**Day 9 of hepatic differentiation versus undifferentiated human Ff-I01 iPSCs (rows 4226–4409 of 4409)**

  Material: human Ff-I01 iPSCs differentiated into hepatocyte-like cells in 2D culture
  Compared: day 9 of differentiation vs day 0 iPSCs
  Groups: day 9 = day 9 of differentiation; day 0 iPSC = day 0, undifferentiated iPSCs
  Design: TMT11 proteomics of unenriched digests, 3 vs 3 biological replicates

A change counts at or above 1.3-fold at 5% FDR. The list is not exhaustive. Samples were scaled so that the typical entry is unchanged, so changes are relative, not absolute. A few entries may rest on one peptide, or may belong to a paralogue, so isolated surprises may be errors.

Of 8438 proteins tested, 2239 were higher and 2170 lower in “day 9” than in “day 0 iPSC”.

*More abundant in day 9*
gene,accession,protein_name,fold,consistent_replicates
ARPC3,O15145,Actin-related protein 2/3 complex subunit 3,1.4×,3/3
ZNF512,G3XAG1,Zinc finger protein 512,1.4×,3/3
FSAF1,Q8NDD1,40S small subunit processome assembly factor 1,1.4×,3/3
MMUT,P22033,"Methylmalonyl-CoA mutase, mitochondrial",1.4×,3/3
RBM34,P42696,RNA-binding protein 34,1.4×,3/3
ATP6V1G1,O75348,V-type proton ATPase subunit G 1,1.4×,3/3
RHPN2,Q8IUC4,Rhophilin-2,1.4×,3/3
MED6,G3V4A5,Mediator of RNA polymerase II transcription subunit 6,1.4×,3/3
TRMT10C,Q7L0Y3,tRNA methyltransferase 10 homolog C,1.4×,3/3
CMTR1,Q8N1G2,Cap-specific mRNA (nucleoside-2'-O-)-methyltransferase 1,1.4×,3/3
TMX1,Q9H3N1,Thioredoxin-related transmembrane protein 1,1.4×,3/3
ARPC5L,Q9BPX5,Actin-related protein 2/3 complex subunit 5-like protein,1.4×,3/3
CCNYL1,Q8N7R7,Cyclin-Y-like protein 1,1.4×,3/3
CETN2,P41208,Centrin-2,1.4×,3/3
BCL2L2,Q92843,Bcl-2-like protein 2,1.4×,3/3
KIAA1671,Q9BY89,Uncharacterized protein KIAA1671,1.4×,3/3
TMED3,Q9Y3Q3,Transmembrane emp24 domain-containing protein 3,1.4×,3/3
KHDRBS1,Q07666,"KH domain-containing, RNA-binding, signal transduction-associated protein 1",1.4×,3/3
ORMDL2,Q53FV1,ORM1-like protein 2,1.4×,3/3
SMIM12,Q96EX1,Small integral membrane protein 12,1.4×,3/3
HYOU1,Q9Y4L1,Hypoxia up-regulated protein 1,1.4×,3/3
RAB5C,P51148,Ras-related protein Rab-5C,1.4×,3/3
HDLBP,Q00341,Vigilin,1.4×,3/3
NKAP,Q8N5F7,NF-kappa-B-activating protein,1.4×,3/3
CYB5A,P00167,Cytochrome b5,1.4×,3/3
PI4K2B,Q8TCG2,Phosphatidylinositol 4-kinase type 2-beta,1.4×,3/3
CTCF,P49711,Transcriptional repressor CTCF,1.4×,3/3
CHID1,J3KNL3,Chitinase domain-containing protein 1,1.4×,3/3
ABHD10,Q9NUJ1,"Palmitoyl-protein thioesterase ABHD10, mitochondrial",1.4×,3/3
LRWD1,Q9UFC0,Leucine-rich repeat and WD repeat-containing protein 1,1.4×,3/3
WDR37,Q9Y2I8,WD repeat-containing protein 37,1.4×,3/3
KIF13B,Q9NQT8,Kinesin-like protein KIF13B,1.4×,3/3
POGZ,Q7Z3K3,Pogo transposable element with ZNF domain,1.4×,3/3
GNAI3,P08754,Guanine nucleotide-binding protein G(i) subunit alpha-3,1.4×,3/3
GPX7,Q96SL4,Glutathione peroxidase 7,1.4×,3/3
WDR5,P61964,WD repeat-containing protein 5,1.4×,3/3
TADA1,Q96BN2,Transcriptional adapter 1,1.4×,3/3
PDE4DIP,Q5VU43,Myomegalin,1.4×,3/3
RBMX2,Q9Y388,"RNA-binding motif protein, X-linked 2",1.4×,3/3
HNRNPD,Q14103,Heterogeneous nuclear ribonucleoprotein D0,1.4×,3/3
EXOSC6,Q5RKV6,Exosome complex component MTR3,1.4×,3/3
RABL3,Q5HYI8,Rab-like protein 3,1.4×,3/3
MGRN1,K7EPJ5,E3 ubiquitin-protein ligase MGRN1,1.4×,3/3
LRIF1,Q5T3J3,Ligand-dependent nuclear receptor-interacting factor 1,1.4×,3/3
HSD17B7,P56937,3-keto-steroid reductase/17-beta-hydroxysteroid dehydrogenase 7,1.4×,3/3
GTF2H1,P32780,General transcription factor IIH subunit 1,1.4×,3/3
INTS8,Q75QN2,Integrator complex subunit 8,1.4×,3/3
CTNNBL1,Q8WYA6,Beta-catenin-like protein 1,1.4×,3/3
MFF,Q9GZY8,Mitochondrial fission factor,1.4×,3/3
DLG1,Q12959,Disks large homolog 1,1.4×,3/3
FUS,H3BPE7,RNA-binding protein FUS,1.4×,3/3
SLC12A7,Q9Y666,Solute carrier family 12 member 7,1.4×,3/3
SLC25A15,Q9Y619,Mitochondrial ornithine transporter 1,1.4×,3/3
PHF10,Q8WUB8,PHD finger protein 10,1.4×,3/3
STXBP3,O00186,Syntaxin-binding protein 3,1.4×,3/3
ARHGAP5,Q13017,Rho GTPase-activating protein 5,1.4×,3/3
DVL3,Q92997,Segment polarity protein dishevelled homolog DVL-3,1.4×,3/3
NXF1,Q9UBU9,Nuclear RNA export factor 1,1.4×,3/3
VPS45,Q9NRW7,Vacuolar protein sorting-associated protein 45,1.4×,3/3
FAM91A1,Q658Y4,Protein FAM91A1,1.4×,3/3
RBM22,Q9NW64,Pre-mRNA-splicing factor RBM22,1.4×,3/3
LCOR,Q96JN0,Ligand-dependent corepressor,1.4×,3/3
VAT1,Q99536,Synaptic vesicle membrane protein VAT-1 homolog,1.4×,3/3
CRNKL1,Q5JY65,Crooked neck-like protein 1,1.4×,3/3
FBL,P22087,rRNA 2'-O-methyltransferase fibrillarin,1.4×,3/3
YIPF3,E7EQR8,Protein YIPF3,1.4×,3/3
MRPL40,F8WBK5,"39S ribosomal protein L40, mitochondrial",1.4×,3/3
HMGA1,P17096,High mobility group protein HMG-I/HMG-Y,1.4×,3/3
SELENOM,Q8WWX9,Selenoprotein M,1.4×,3/3
SLC25A4,P12235,ADP/ATP translocase 1,1.4×,3/3
NCSTN,E7ENA9,Nicastrin,1.4×,3/3
RBM5,P52756,RNA-binding protein 5,1.4×,3/3
EXOC7,Q9UPT5,Exocyst complex component 7,1.4×,3/3
CPSF1,Q10570,Cleavage and polyadenylation specificity factor subunit 1,1.4×,3/3
COG1,Q8WTW3,Conserved oligomeric Golgi complex subunit 1,1.4×,3/3
MED9,Q9NWA0,Mediator of RNA polymerase II transcription subunit 9,1.4×,3/3
UACA,H0YNH8,Uveal autoantigen with coiled-coil domains and ankyrin repeats,1.4×,3/3
RAB24,Q969Q5,Ras-related protein Rab-24,1.4×,3/3
SDAD1,E7EW05,Protein SDA1 homolog,1.4×,3/3
NOL8,Q76FK4,Nucleolar protein 8,1.4×,3/3
CHCHD6,J3QTA6,MICOS complex subunit MIC25,1.4×,3/3
EFNB1,P98172,Ephrin-B1,1.4×,3/3
SMC5,Q8IY18,Structural maintenance of chromosomes protein 5,1.4×,3/3
DDB2,Q92466,DNA damage-binding protein 2,1.4×,3/3
SH3BGRL2,Q9UJC5,SH3 domain-binding glutamic acid-rich-like protein 2,1.4×,3/3
PATZ1,Q9HBE1,"POZ-, AT hook-, and zinc finger-containing protein 1",1.4×,3/3
PI4K2A,Q9BTU6,Phosphatidylinositol 4-kinase type 2-alpha,1.3×,3/3
TAF5L,O75529,TAF5-like RNA polymerase II p300/CBP-associated factor-associated factor 65 kDa subunit 5L,1.3×,3/3
DECR2,Q4VXZ8,"Peroxisomal 2,4-dienoyl-CoA reductase",1.3×,3/3
SUGP2,M0R2Z9,SURP and G-patch domain-containing protein 2,1.3×,3/3
ATAD3A,Q9NVI7,ATPase family AAA domain-containing protein 3A,1.3×,3/3
ZC3H18,E7ERS3,Zinc finger CCCH domain-containing protein 18,1.3×,3/3
CSNK1A1,P48729,Casein kinase I isoform alpha,1.3×,3/3
AGK,Q53H12,"Acylglycerol kinase, mitochondrial",1.3×,3/3
COG2,Q14746,Conserved oligomeric Golgi complex subunit 2,1.3×,3/3
RFC1,P35251,Replication factor C subunit 1,1.3×,3/3
VTI1A,Q96AJ9,Vesicle transport through interaction with t-SNAREs homolog 1A,1.3×,3/3
BRMS1L,Q5PSV4,Breast cancer metastasis-suppressor 1-like protein,1.3×,3/3
RAB3B,P20337,Ras-related protein Rab-3B,1.3×,3/3
SNRNP70,P08621,U1 small nuclear ribonucleoprotein 70 kDa,1.3×,3/3
NHERF2,Q15599,Na(+)/H(+) exchange regulatory cofactor NHE-RF2,1.3×,3/3
VPS39,Q96JC1,Vam6/Vps39-like protein,1.3×,3/3
SCML2,Q9UQR0,Sex comb on midleg-like protein 2,1.3×,3/3
MED1,Q15648,Mediator of RNA polymerase II transcription subunit 1,1.3×,3/3
STOML2,Q9UJZ1,"Stomatin-like protein 2, mitochondrial",1.3×,3/3
MYO18A,J3KNX9,Unconventional myosin-XVIIIa,1.3×,3/3
PDS5B,Q9NTI5,Sister chromatid cohesion protein PDS5 homolog B,1.3×,3/3
PPIG,Q13427,Peptidyl-prolyl cis-trans isomerase G,1.3×,3/3
ACAD11,Q709F0,Acyl-CoA dehydrogenase family member 11,1.3×,3/3
STUB1,Q9UNE7,E3 ubiquitin-protein ligase CHIP,1.3×,3/3
RCC1,P18754,Regulator of chromosome condensation,1.3×,3/3
MTX3,Q5HYI7,Metaxin-3,1.3×,3/3
RHOT1,Q8IXI2,Mitochondrial Rho GTPase 1,1.3×,3/3
ARMC10,Q8N2F6,Armadillo repeat-containing protein 10,1.3×,3/3
EXOC6B,Q9Y2D4,Exocyst complex component 6B,1.3×,3/3
CELF1,G5EA30,CUGBP Elav-like family member 1,1.3×,3/3
HSDL2,Q6YN16,Hydroxysteroid dehydrogenase-like protein 2,1.3×,3/3
BRD3,Q15059,Bromodomain-containing protein 3,1.3×,3/3
PITRM1,Q5JRX3,"Presequence protease, mitochondrial",1.3×,3/3
RAB3D,O95716,Ras-related protein Rab-3D,1.3×,3/3
DOCK6,Q96HP0,Dedicator of cytokinesis protein 6,1.3×,3/3
MAN2A1,Q16706,Alpha-mannosidase 2,1.3×,3/3
EP400,Q96L91,E1A-binding protein p400,1.3×,3/3
AP1G2,O75843,AP-1 complex subunit gamma-like 2,1.3×,3/3
DHDDS,Q86SQ9,Dehydrodolichyl diphosphate synthase complex subunit DHDDS,1.3×,3/3
RAVER1,E9PAU2,,1.3×,3/3

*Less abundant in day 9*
gene,accession,protein_name,fold,consistent_replicates
ARFGAP2,Q8N6H7,ADP-ribosylation factor GTPase-activating protein 2,1.4×,3/3
JMJD1C,Q15652,Probable JmjC domain-containing histone demethylation protein 2C,1.4×,3/3
COPB1,P53618,Coatomer subunit beta,1.4×,3/3
RSF1,Q96T23,Remodeling and spacing factor 1,1.4×,3/3
KNL1,Q8NG31,Outer kinetochore KNL1 complex subunit KNL1,1.4×,3/3
RPL30,P62888,Large ribosomal subunit protein eL30,1.4×,3/3
CAP1,Q01518,Adenylyl cyclase-associated protein 1,1.4×,3/3
ZMYND8,Q9ULU4,MYND-type zinc finger-containing chromatin reader ZMYND8,1.4×,3/3
ANKS1A,Q92625,Ankyrin repeat and SAM domain-containing protein 1A,1.4×,3/3
HSPA8,P11142,Heat shock cognate 71 kDa protein,1.4×,3/3
SAMD4B,M0QZ22,Protein Smaug homolog 2,1.4×,3/3
EPS15,P42566,Epidermal growth factor receptor substrate 15,1.4×,3/3
PPP2R2A,P63151,Serine/threonine-protein phosphatase 2A 55 kDa regulatory subunit B alpha isoform,1.4×,3/3
USP19,O94966,Ubiquitin carboxyl-terminal hydrolase 19,1.4×,3/3
VTA1,Q9NP79,Vacuolar protein sorting-associated protein VTA1 homolog,1.4×,3/3
FN3KRP,Q9HA64,Ketosamine-3-kinase,1.4×,3/3
USO1,O60763,General vesicular transport factor p115,1.4×,3/3
SNX6,Q9UNH7,Sorting nexin-6,1.4×,3/3
BACC1,Q8IXM2,BPTF-associated chromatin complex component 1,1.4×,3/3
NUP133,Q8WUM0,Nuclear pore complex protein Nup133,1.4×,3/3
WIPI2,Q9Y4P8,WD repeat domain phosphoinositide-interacting protein 2,1.4×,3/3
MIER1,Q8N108,Mesoderm induction early response protein 1,1.4×,3/3
SNX2,O60749,Sorting nexin-2,1.4×,3/3
CKAP5,Q14008,Cytoskeleton-associated protein 5,1.3×,3/3
CRLF3,Q8IUI8,Cytokine receptor-like factor 3,1.3×,3/3
RPS11,P62280,Small ribosomal subunit protein uS17,1.3×,3/3
RAF1,P04049,RAF proto-oncogene serine/threonine-protein kinase,1.3×,3/3
HCFC1,A6NEM2,Host cell factor 1,1.3×,3/3
EIF5,P55010,Eukaryotic translation initiation factor 5,1.3×,3/3
SART3,Q15020,"Spliceosome associated factor 3, U4/U6 recycling protein",1.3×,3/3
PRKCI,P41743,Protein kinase C iota type,1.3×,3/3
GTF2A1,P52655,Transcription initiation factor IIA subunit 1,1.3×,3/3
DYNC1LI2,O43237,Cytoplasmic dynein 1 light intermediate chain 2,1.3×,3/3
ASAP3,Q8TDY4,"Arf-GAP with SH3 domain, ANK repeat and PH domain-containing protein 3",1.3×,3/3
EIF3C,Q99613,Eukaryotic translation initiation factor 3 subunit C,1.3×,3/3
WDR75,Q8IWA0,WD repeat-containing protein 75,1.3×,3/3
TCOF1,E9PHK9,Treacle protein,1.3×,3/3
PFDN5,Q99471,Prefoldin subunit 5,1.3×,3/3
DAGLB,E7ET49,Sn1-specific diacylglycerol lipase beta,1.3×,3/3
DCUN1D5,Q9BTE7,DCN1-like protein 5,1.3×,3/3
TWF2,Q6IBS0,Twinfilin-2,1.3×,3/3
YKT6,O15498,Synaptobrevin homolog YKT6,1.3×,3/3
ITSN1,E9PD98,Intersectin-1,1.3×,3/3
EEFSEC,C9J8T0,Selenocysteine-specific elongation factor,1.3×,3/3
EIF2B1,Q14232,Translation initiation factor eIF2B subunit alpha,1.3×,3/3
AP3D1,O14617,AP-3 complex subunit delta-1,1.3×,3/3
DNAJC17,Q9NVM6,DnaJ homolog subfamily C member 17,1.3×,3/3
PACSIN2,Q9UNF0,Protein kinase C and casein kinase substrate in neurons protein 2,1.3×,3/3
PALM2AKAP2,Q9Y2D5,PALM2-AKAP2 fusion protein,1.3×,3/3
BPNT1,O95861,"3'(2'),5'-bisphosphate nucleotidase 1",1.3×,3/3
SMARCAD1,Q9H4L7,SWI/SNF-related matrix-associated actin-dependent regulator of chromatin subfamily A containing DEAD/H box 1,1.3×,3/3
RBM12,Q9NTZ6,RNA-binding protein 12,1.3×,3/3
MYH9,P35579,Myosin-9,1.3×,3/3
UNC119B,A6NIH7,Protein unc-119 homolog B,1.3×,3/3
VPS4B,O75351,Vacuolar protein sorting-associated protein 4B,1.3×,3/3
PSMB6,P28072,Proteasome subunit beta type-6,1.3×,3/3
STRN4,Q9NRL3,Striatin-4,1.3×,3/3
LRRC47,Q8N1G4,Leucine-rich repeat-containing protein 47,1.3×,3/3